B2RAU5 – Sorting nexin in Homo sapiens

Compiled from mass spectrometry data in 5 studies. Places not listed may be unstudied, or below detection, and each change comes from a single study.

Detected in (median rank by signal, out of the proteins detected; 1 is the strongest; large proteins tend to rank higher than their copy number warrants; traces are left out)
  coronary artery smooth muscle cells; rank 850 of 3700 (2 studies, 680 to 1000)
  hTERT-BJ-5ta fibroblasts; rank 800 of 2300 (1 study)
  craniopharyngioma; rank 1500 of 5300 (1 study)

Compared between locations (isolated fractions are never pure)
  blood vessels vs alveoli [laser-microdissected formalin-fixed paraffin-embedded lung sections from people with idiopathic pulmonary fibrosis]: 3.6-fold higher (n=3)